# Egln3 (Prolyl hydroxylase EGLN3) in Mus musculus [Q91UZ4]

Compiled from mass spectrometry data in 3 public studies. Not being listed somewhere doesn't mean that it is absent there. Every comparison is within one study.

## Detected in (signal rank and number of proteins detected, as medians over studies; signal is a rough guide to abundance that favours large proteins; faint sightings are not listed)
  soleus muscle  #2700 of 4800 (1 study)
  T cells  #3900 of 7400 (1 study)

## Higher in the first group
  450 mOsm/l medium vs 350 mOsm/l control, both at 37 °C — quiescent primary lung fibroblasts from mice, grown to confluence in culture — 1.4-fold (n=2)